Uncharacterized protein (Tc00.1047053508899.54) in Trypanosoma cruzi

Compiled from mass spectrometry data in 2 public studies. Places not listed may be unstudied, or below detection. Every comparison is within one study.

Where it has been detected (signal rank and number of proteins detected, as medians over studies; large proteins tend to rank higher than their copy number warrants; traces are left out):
- epimastigotes | rank 250 of 7500 (1 study)
- trypomastigotes | rank 210 of 3400 (1 study)
- amastigotes | rank 250 of 4700 (1 study)
- cultured cells | rank 200 of 1900 (1 study)
- cultured cells | rank 300 of 1900 (1 study)